# Pseudomonas aeruginosa gmd GDP-mannose 4,6-dehydratase [Q51366]

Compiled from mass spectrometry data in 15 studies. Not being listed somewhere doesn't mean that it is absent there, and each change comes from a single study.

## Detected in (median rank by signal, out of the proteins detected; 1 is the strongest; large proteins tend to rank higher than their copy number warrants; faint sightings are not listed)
pellicle biofilm: no. 300 of 1800 (1 study)
cultured cells (Pseudomonas aeruginosa with Pseudomonas phage phiKZ): no. 1100 of 3000 (2 studies, 960 to 1200)
cultured cells: no. 1100 of 2800 (13 studies, middle half 920 to 1300)
cultured cells (Pseudomonas aeruginosa with Pseudomonas phage WCHPA-P1): no. 1400 of 3400 (1 study)

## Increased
Pseudomonas aeruginosa UCBPP-PA14 cells in MOPS minimal medium | transition to carbon starvation (immediately after switch) vs 48 h nitrogen starvation | 2.3× (n=4)
Pseudomonas aeruginosa UCBPP-PA14 cells in MOPS minimal medium | 24 h carbon starvation (after nitrogen starvation) vs 48 h nitrogen starvation | 2.5× (n=4)
Pseudomonas aeruginosa UCBPP-PA14 cells in MOPS minimal medium | nutrient-replete growth vs 48 h nitrogen starvation | 3.4× (n=4)

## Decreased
Pseudomonas aeruginosa cultured in LB medium to early stationary phase | oxaborole-resistant mutant 10 vs wild type | 1.5× (n=4)
Pseudomonas aeruginosa cultured in LB medium to early stationary phase | oxaborole-resistant mutant 11 vs wild type | 1.5× (n=4)